Caenorhabditis elegans rheb-1 GTP-binding protein Rheb homolog 1 [P34443]

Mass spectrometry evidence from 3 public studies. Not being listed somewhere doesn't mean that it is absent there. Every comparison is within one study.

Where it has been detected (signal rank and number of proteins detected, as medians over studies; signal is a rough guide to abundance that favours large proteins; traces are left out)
whole body  no. 2900 of 5300 (1 study)
young adult  no. 3400 of 5400 (1 study)

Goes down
soluble fraction of lysate from non-synchronized hsp-17 deletion Caenorhabditis elegans heated at 37 °C | added Sip1 vs no added chaperone | 2-fold (n=4)
insoluble fraction of lysate from non-synchronized hsp-17 deletion Caenorhabditis elegans heated at 37 °C | added Sip1 vs no added chaperone | 2.1-fold (n=4)